Carboxymethylenebutenolidase homolog (CMBL), Bos taurus

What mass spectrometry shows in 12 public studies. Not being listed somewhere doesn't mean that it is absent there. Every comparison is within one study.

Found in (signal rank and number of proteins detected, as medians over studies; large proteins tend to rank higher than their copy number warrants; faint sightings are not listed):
• skeletal muscle; rank 160 of 940 (1 study)
• cumulus cells; rank 270 of 2100 (1 study)
• longissimus thoracis muscle; rank 200 of 600 (1 study)
• submandibular gland; rank 480 of 3100 (1 study)
• anterior pituitary; rank 880 of 3800 (1 study)
• vitreous humor; rank 580 of 1200 (1 study)
• rumen epithelium; rank 940 of 3000 (1 study)
• testis; rank 1200 of 4400 (1 study)
• kidney; rank 1400 of 5200 (1 study)
• myoblasts; rank 1500 of 4800 (1 study)
• granulosa cells; rank 2400 of 4100 (1 study)

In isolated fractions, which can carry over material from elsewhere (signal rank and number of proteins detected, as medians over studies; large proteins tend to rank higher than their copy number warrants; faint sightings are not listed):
• uterine fluid, extracellular vesicles; rank 570 of 2100 (1 study)

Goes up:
• conventional differentiation medium vs undifferentiated myoblasts in myoblast medium, in primary bovine myoblast lines derived from skeletal muscle and expanded in culture: 1.7-fold (n=2)